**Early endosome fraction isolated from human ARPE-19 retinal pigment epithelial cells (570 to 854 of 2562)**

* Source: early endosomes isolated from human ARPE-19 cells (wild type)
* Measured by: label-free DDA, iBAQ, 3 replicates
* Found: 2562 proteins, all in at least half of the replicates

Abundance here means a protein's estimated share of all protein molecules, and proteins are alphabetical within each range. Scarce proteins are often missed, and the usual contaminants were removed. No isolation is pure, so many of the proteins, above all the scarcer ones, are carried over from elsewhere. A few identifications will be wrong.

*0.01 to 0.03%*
* A0A087WWL9
* A0A0D9SG07
* ABCC4, ATP-binding cassette sub-family C member 4 [O15439]
* ACSL3, Fatty acid CoA ligase Acsl3 [O95573]
* ADAM9, Disintegrin and metalloproteinase domain-containing protein 9 [Q13443]
* AGPS, Alkyldihydroxyacetonephosphate synthase, peroxisomal [O00116]
* AGTRAP, Type-1 angiotensin II receptor-associated protein [Q6RW13]
* ALDOC, Fructose-bisphosphate aldolase C [P09972]
* ANTXR1, Anthrax toxin receptor 1 [Q9H6X2]
* ANXA1, Annexin A1 [P04083]
* ANXA6, Annexin A6 [P08133]
* AP1B1, AP-1 complex subunit beta-1 [Q10567]
* AP1M1, AP-1 complex subunit mu-1 [Q9BXS5]
* AP1S1, AP-1 complex subunit sigma-1A [P61966]
* ARFIP1, Arfaptin-1 [P53367]
* ARFRP1, ADP-ribosylation factor-related protein 1 [Q13795]
* ARL6IP1, ADP-ribosylation factor-like protein 6-interacting protein 1 [Q15041]
* ARVCF, Splicing regulator ARVCF [O00192]
* ASAH1, Acid ceramidase [Q13510]
* ATP2C1, Calcium-transporting ATPase type 2C member 1 [P98194]
* ATP5F1B, ATP synthase F(1) complex subunit beta, mitochondrial [P06576]
* ATP6AP1, V-type proton ATPase subunit S1 [Q15904]
* ATP6AP2, Renin receptor [O75787]
* ATP6V1D, V-type proton ATPase subunit D [Q9Y5K8]
* ATP6V1F, V-type proton ATPase subunit F [Q16864]
* ATP6V1H, V-type proton ATPase subunit H [Q9UI12]
* AXL, Tyrosine-protein kinase receptor UFO [P30530]
* B4GAT1, Beta-1,4-glucuronyltransferase 1 [O43505]
* BET1, BET1 homolog [O15155]
* BET1L, BET1-like protein [Q9NYM9]
* BRK1, Protein BRICK1 [Q8WUW1]
* BTN2A1, Butyrophilin subfamily 2 member A1 [Q7KYR7]
* CACNA2D1, Voltage-dependent calcium channel subunit alpha-2/delta-1 [P54289]
* CAPZA1, F-actin-capping protein subunit alpha-1 [P52907]
* CASK, Peripheral plasma membrane protein CASK [O14936]
* CCNY, Cyclin-Y [Q8ND76]
* CCT2, T-complex protein 1 subunit beta [P78371]
* CCT3, T-complex protein 1 subunit gamma [P49368]
* CCT6A, T-complex protein 1 subunit zeta [P40227]
* CDH11, Cadherin-11 [P55287]
* CDK18, Cyclin-dependent kinase 18 [Q07002]
* CDK5RAP3, CDK5 regulatory subunit-associated protein 3 [Q96JB5]
* CGNL1, Cingulin-like protein 1 [Q0VF96]
* CHMP4B, Charged multivesicular body protein 4b [Q9H444]
* CHMP6, Charged multivesicular body protein 6 [Q96FZ7]
* CISD2, CDGSH iron-sulfur domain-containing protein 2 [Q8N5K1]
* CLCN3, H(+)/Cl(-) exchange transporter 3 [P51790]
* CLPTM1, Putative lipid scramblase CLPTM1 [O96005]
* CLTA, Clathrin light chain A [P09496]
* CNN2, Calponin-2 [Q99439]
* CNPY2, Protein canopy homolog 2 [Q9Y2B0]
* COX4I1, Cytochrome c oxidase subunit 4 isoform 1, mitochondrial [P13073]
* CRIM1, Cysteine-rich motor neuron 1 protein [Q9NZV1]
* CROCC, Rootletin [Q5TZA2]
* CTSH, Pro-cathepsin H [P09668]
* CUX1, Protein CASP [Q13948]
* CYB5B, Cytochrome b5 type B [O43169]
* CYP51A1, Lanosterol 14-alpha demethylase [Q16850]
* CYSRT1, Cysteine-rich tail protein 1 [A8MQ03]
* DDRGK1, DDRGK domain-containing protein 1 [Q96HY6]
* DECR2, Peroxisomal 2,4-dienoyl-CoA reductase [(3E)-enoyl-CoA-producing] [Q9NUI1]
* DPAGT1, UDP-N-acetylglucosamine--dolichyl-phosphate N-acetylglucosaminephosphotransferase [Q9H3H5]
* DTNA, Dystrobrevin alpha [Q9Y4J8]
* DYNLL1, Dynein light chain 1, cytoplasmic [P63167]
* DYSF, Dysferlin [O75923]
* EMB, Embigin [Q6PCB8]
* EMD, Emerin [P50402]
* EMP3, Epithelial membrane protein 3 [P54852]
* ENPP4, Bis(5'-adenosyl)-triphosphatase ENPP4 [Q9Y6X5]
* ERGIC2, Endoplasmic reticulum-Golgi intermediate compartment protein 2 [Q96RQ1]
* ERO1A, ERO1-like protein alpha [Q96HE7]
* ESYT2, Extended synaptotagmin-2 [A0FGR8]
* EXOC1, Exocyst complex component 1 [Q9NV70]
* EXOC4, Exocyst complex component 4 [Q96A65]
* FADS2, Acyl-CoA 6-desaturase [O95864]
* FAM20B, Glycosaminoglycan xylosylkinase [O75063]
* FAP, Prolyl endopeptidase FAP [Q12884]
* FARP1, FERM, ARHGEF and pleckstrin domain-containing protein 1 [Q9Y4F1]
* FAS, Tumor necrosis factor receptor superfamily member 6 [P25445]
* FDFT1, Squalene synthase [P37268]
* FEN1, Flap endonuclease 1 [P39748]
* FKBP2, Peptidyl-prolyl cis-trans isomerase FKBP2 [P26885]
* FKBP9, Peptidyl-prolyl cis-trans isomerase FKBP9 [O95302]
* FLNB, Filamin-B [O75369]
* FLRT2, Leucine-rich repeat transmembrane protein FLRT2 [O43155]
* FMNL2, Formin-like protein 2 [Q96PY5]
* FYN, Tyrosine-protein kinase Fyn [P06241]
* FZD2, Frizzled-2 [Q14332]
* GALNT1, Polypeptide N-acetylgalactosaminyltransferase 1 [Q10472]
* GALNT12, Polypeptide N-acetylgalactosaminyltransferase 12 [Q8IXK2]
* GFRA1, GDNF family receptor alpha-1 [P56159]
* GOLGA5, Golgin subfamily A member 5 [Q8TBA6]
* GOSR1, Golgi SNAP receptor complex member 1 [O95249]
* GPRC5B, G-protein coupled receptor family C group 5 member B [Q9NZH0]
* GULP1, PTB domain-containing engulfment adapter protein 1 [Q9UBP9]
* H1-2, Histone H1.2 [P16403]
* H2BC4, Histone H2B type 1-C/E/F/G/I [P62807]
* H4C1, Histone H4 [P62805]
* HACD3, Very-long-chain (3R)-3-hydroxyacyl-CoA dehydratase 3 [Q9P035]
* HEG1, Protein HEG homolog 1 [Q9ULI3]
* HEXB, Beta-hexosaminidase subunit beta [P07686]
* HM13, Signal peptide peptidase [Q8TCT9]
* HMGB2, High mobility group protein B2 [P26583]
* HNRNPF, Heterogeneous nuclear ribonucleoprotein F [P52597]
* HSPA1B/HSPA1A, Heat shock 70 kDa protein 1B [P0DMV9]
* HSPB1, Heat shock protein beta-1 [P04792]
* IGF1R, Insulin-like growth factor 1 receptor [P08069]
* IGSF8, Immunoglobulin superfamily member 8 [Q969P0]
* IKBIP, Inhibitor of nuclear factor kappa-B kinase-interacting protein [Q70UQ0]
* ITGB4, Integrin beta-4 [P16144]
* KANK2, KN motif and ankyrin repeat domain-containing protein 2 [Q63ZY3]
* KCT2, Keratinocyte-associated transmembrane protein 2 [Q8NC54]
* KIAA0319L, Dyslexia-associated protein KIAA0319-like protein [Q8IZA0]
* KIRREL1, Kin of IRRE-like protein 1 [Q96J84]
* KRT7, Keratin, type II cytoskeletal 7 [P08729]
* KRT8, Keratin, type II cytoskeletal 8 [P05787]
* KTN1, Kinectin [Q86UP2]
* LAMTOR5, Ragulator complex protein LAMTOR5 [O43504]
* LANCL1, Glutathione S-transferase LANCL1 [O43813]
* LDLR, Low-density lipoprotein receptor [P01130]
* LGALS3BP, Galectin-3-binding protein [Q08380]
* LIMS1, LIM and senescent cell antigen-like-containing domain protein 1 [P48059]
* LMBRD1, Lysosomal cobalamin transport escort protein LMBD1 [Q9NUN5]
* LMO7, LIM domain only protein 7 [Q8WWI1]
* LRRC8A, Volume-regulated anion channel subunit LRRC8A [Q8IWT6]
* LYN, Tyrosine-protein kinase Lyn [P07948]
* MAGT1, Dolichyl-diphosphooligosaccharide--protein glycosyltransferase subunit MAGT1 [Q9H0U3]
* MAN1B1, Endoplasmic reticulum mannosyl-oligosaccharide 1,2-alpha-mannosidase [Q9UKM7]
* MAP1LC3B/MAP1LC3B2, Microtubule-associated protein 1 light chain 3 beta [Q9GZQ8]
* MBLAC2, Acyl-coenzyme A thioesterase MBLAC2 [Q68D91]
* MFGE8, Lactadherin [Q08431]
* MGAT2, Alpha-1,6-mannosyl-glycoprotein 2-beta-N-acetylglucosaminyltransferase [Q10469]
* MPP2, MAGUK p55 subfamily member 2 [Q14168]
* MTCH2, Mitochondrial carrier homolog 2 [Q9Y6C9]
* MTDH, Protein LYRIC [Q86UE4]
* MYADM, Myeloid-associated differentiation marker [Q96S97]
* MYDGF, Myeloid-derived growth factor [Q969H8]
* MYO1E, Unconventional myosin-Ie [Q12965]
* MYRF, Myelin regulatory factor [Q9Y2G1]
* NCEH1, Neutral cholesterol ester hydrolase 1 [Q6PIU2]
* NCLN, BOS complex subunit NCLN [Q969V3]
* NDRG1, Protein NDRG1 [Q92597]
* NIBAN2, Protein Niban 2 [Q96TA1]
* NME2, Nucleoside diphosphate kinase B [P22392]
* NOTCH2, Neurogenic locus notch homolog protein 2 [Q04721]
* OCLN, Occludin [Q16625]
* OSTM1, Osteopetrosis-associated transmembrane protein 1 [Q86WC4]
* PACSIN2, Protein kinase C and casein kinase substrate in neurons protein 2 [Q9UNF0]
* PBXIP1, Pre-B-cell leukemia transcription factor-interacting protein 1 [Q96AQ6]
* PDIA5, Protein disulfide-isomerase A5 [Q14554]
* PFKP, ATP-dependent 6-phosphofructokinase, platelet type [Q01813]
* PGAM1, Phosphoglycerate mutase 1 [P18669]
* PHB2, Prohibitin-2 [Q99623]
* PHLDA3, Pleckstrin homology-like domain family A member 3 [Q9Y5J5]
* PIP4K2A, Phosphatidylinositol 5-phosphate 4-kinase type-2 alpha [P48426]
* PKP2, Plakophilin-2 [Q99959]
* PLCB4, 1-phosphatidylinositol 4,5-bisphosphate phosphodiesterase beta-4 [Q15147]
* PPP1R18, Phostensin [Q6NYC8]
* PRAF2, PRA1 family protein 2 [O60831]
* PRDX2, Peroxiredoxin-2 [P32119]
* PRDX3, Thioredoxin-dependent peroxide reductase, mitochondrial [P30048]
* PRDX4, Peroxiredoxin-4 [Q13162]
* PRXL2A, Peroxiredoxin-like 2A [Q9BRX8]
* PSEN1, Presenilin-1 [P49768]
* PSENEN, Gamma-secretase subunit PEN-2 [Q9NZ42]
* PTGFRN, Prostaglandin F2 receptor negative regulator [Q9P2B2]
* PTP4A1, Protein tyrosine phosphatase type IVA 1 [Q93096]
* QSOX2, Sulfhydryl oxidase 2 [Q6ZRP7]
* RAB11FIP5, Rab11 family-interacting protein 5 [Q9BXF6]
* RAB12, Ras-related protein Rab-12 [Q6IQ22]
* RAB4A, Ras-related protein Rab-4A [P20338]
* RABAC1, Prenylated Rab acceptor protein 1 [Q9UI14]
* RAI14, Ankycorbin [Q9P0K7]
* RAN, GTP-binding nuclear protein Ran [P62826]
* RNF13, E3 ubiquitin-protein ligase RNF13 [O43567]
* RNH1, Ribonuclease inhibitor [P13489]
* ROR1, Inactive tyrosine-protein kinase transmembrane receptor ROR1 [Q01973]
* RPLP1, Large ribosomal subunit protein P1 [P05386]
* RPS11, Small ribosomal subunit protein uS17 [P62280]
* RPS13, Small ribosomal subunit protein uS15 [P62277]
* RPS14, Small ribosomal subunit protein uS11 [P62263]
* RPS17, Small ribosomal subunit protein eS17 [P08708]
* RPS19, Small ribosomal subunit protein eS19 [P39019]
* RPS2, Small ribosomal subunit protein uS5 [P15880]
* RPS20, Small ribosomal subunit protein uS10 [P60866]
* RPS23, Small ribosomal subunit protein uS12 [P62266]
* RPS26/RPS26P11, Small ribosomal subunit protein eS26 [P62854]
* RPS3, Small ribosomal subunit protein uS3 [P23396]
* RPS3A, Small ribosomal subunit protein eS1 [P61247]
* RPS4X, Small ribosomal subunit protein eS4, X isoform [P62701]
* RPS7, Small ribosomal subunit protein eS7 [P62081]
* RRBP1, Ribosome-binding protein 1 [Q9P2E9]
* SCRIB, Protein scribble homolog [Q14160]
* SEC11A, Signal peptidase complex catalytic subunit SEC11A [P67812]
* SEC22A, Vesicle-trafficking protein SEC22a [Q96IW7]
* SEC24B, Protein transport protein Sec24B [O95487]
* SEC24C, Protein transport protein Sec24C [P53992]
* SEPTIN11/SEPTIN6, Septin-11 [Q9NVA2]
* SEPTIN2, Septin-2 [Q15019]
* SEPTIN9, Septin-9 [Q9UHD8]
* SET/SETSIP, Protein SET [Q01105]
* SFT2D2, Vesicle transport protein SFT2B [O95562]
* SIGMAR1, Sigma non-opioid intracellular receptor 1 [Q99720]
* SKP1, S-phase kinase-associated protein 1 [P63208]
* SLAMF7, SLAM family member 7 [Q9NQ25]
* SLC12A2, Solute carrier family 12 member 2 [P55011]
* SLC12A4, Solute carrier family 12 member 4 [Q9UP95]
* SLC1A4, Neutral amino acid transporter A [P43007]
* SLC25A3, Solute carrier family 25 member 3 [Q00325]
* SLC25A5, ADP/ATP translocase 2 [P05141]
* SLC30A1, Proton-coupled zinc antiporter SLC30A1 [Q9Y6M5]
* SLC35E1, Solute carrier family 35 member E1 [Q96K37]
* SLC39A1, Zinc transporter ZIP1 [Q9NY26]
* SLC39A10, Zinc transporter ZIP10 [Q9ULF5]
* SLC41A3, Solute carrier family 41 member 3 [Q96GZ6]
* SLC44A2, Choline transporter-like protein 2 [Q8IWA5]
* SLC4A2, Anion exchange protein 2 [P04920]
* SLC7A6, Y+L amino acid transporter 2 [Q92536]
* SMIM7, Small integral membrane protein 7 [Q9BQ49]
* SND1, Staphylococcal nuclease domain-containing protein 1 [Q7KZF4]
* SNTB1, Beta-1-syntrophin [Q13884]
* SNX1, Sorting nexin-1 [Q13596]
* SNX17, Sorting nexin-17 [Q15036]
* SNX27, Sorting nexin-27 [Q96L92]
* SNX9, Sorting nexin-9 [Q9Y5X1]
* SOD1, Superoxide dismutase [Cu-Zn] [P00441]
* SPNS1, Protein spinster homolog 1 [Q9H2V7]
* SQSTM1, Sequestosome-1 [Q13501]
* SRP14, Signal recognition particle 14 kDa protein [P37108]
* SRPRA, Signal recognition particle receptor subunit alpha [P08240]
* SSR3, Translocon-associated protein subunit gamma [Q9UNL2]
* ST3GAL4, CMP-N-acetylneuraminate-beta-galactosamide-alpha-2,3-sialyltransferase 4 [Q11206]
* STARD3NL, STARD3 N-terminal-like protein [O95772]
* STEAP3, Metalloreductase STEAP3 [Q658P3]
* STX10, Syntaxin-10 [O60499]
* STX5, Syntaxin-5 [Q13190]
* STX6, Syntaxin-6 [O43752]
* STXBP1, Syntaxin-binding protein 1 [P61764]
* STXBP2, Syntaxin-binding protein 2 [Q15833]
* STXBP6, Syntaxin-binding protein 6 [Q8NFX7]
* SUMF2, Inactive C-alpha-formylglycine-generating enzyme 2 [Q8NBJ7]
* SVIP, Small VCP/p97-interacting protein [Q8NHG7]
* TACC1, Transforming acidic coiled-coil-containing protein 1 [O75410]
* TGFBI, Transforming growth factor-beta-induced protein ig-h3 [Q15582]
* TGOLN2, Trans-Golgi network integral membrane protein 2 [O43493]
* THEM6, Protein THEM6 [Q8WUY1]
* TIMP2, Metalloproteinase inhibitor 2 [P16035]
* TJP1, Tight junction protein 1 [Q07157]
* TMED3, Transmembrane emp24 domain-containing protein 3 [Q9Y3Q3]
* TMEM115, Transmembrane protein 115 [Q12893]
* TMEM132A, Transmembrane protein 132A [Q24JP5]
* TMEM164, Transmembrane protein 164 [Q5U3C3]
* TMEM192, Transmembrane protein 192 [Q8IY95]
* TMEM230, Transmembrane protein 230 [Q96A57]
* TMEM33, Transmembrane protein 33 [P57088]
* TMEM41B, Transmembrane protein 41B [Q5BJD5]
* TMEM43, Transmembrane protein 43 [Q9BTV4]
* TMEM50B, Transmembrane protein 50B [P56557]
* TMEM9, Proton-transporting V-type ATPase complex assembly regulator TMEM9 [Q9P0T7]
* TMEM97, Sigma intracellular receptor 2 [Q5BJF2]
* TMEM98, Transmembrane protein 98 [Q9Y2Y6]
* TPCN1, Two pore channel protein 1 [Q9ULQ1]
* TPP1, Tripeptidyl-peptidase 1 [O14773]
* TRAPPC3, Trafficking protein particle complex subunit 3 [O43617]
* TYRP1, 5,6-dihydroxyindole-2-carboxylic acid oxidase [P17643]
* UACA, Uveal autoantigen with coiled-coil domains and ankyrin repeats [Q9BZF9]
* UBIAD1, UbiA prenyltransferase domain-containing protein 1 [Q9Y5Z9]
* UBTD1, Ubiquitin domain-containing protein 1 [Q9HAC8]
* VAMP2, Vesicle-associated membrane protein 2 [P63027]
* VAMP7, Vesicle-associated membrane protein 7 [P51809]
* VASN, Vasorin [Q6EMK4]
* VDAC3, Non-selective voltage-gated ion channel VDAC3 [Q9Y277]
* VPS35, Vacuolar protein sorting-associated protein 35 [Q96QK1]
* VPS45, Vacuolar protein sorting-associated protein 45 [Q9NRW7]
* VSIR, V-type immunoglobulin domain-containing suppressor of T-cell activation [Q9H7M9]
* WDR1, WD repeat-containing protein 1 [O75083]
* YBX1, Y-box-binding protein 1 [P67809]
* YES1, Tyrosine-protein kinase Yes [P07947]
* YIF1B, Protein YIF1 [K7EPQ7]
* YIPF3, Protein YIPF3 [Q9GZM5]
* YIPF6, Protein YIPF6 [Q96EC8]
* YWHAH, 14-3-3 protein eta [Q04917]
* ZDHHC13, Palmitoyltransferase ZDHHC13 [Q8IUH4]
* ZDHHC5, Palmitoyltransferase ZDHHC5 [Q9C0B5]
* ZMPSTE24, CAAX prenyl protease 1 homolog [O75844]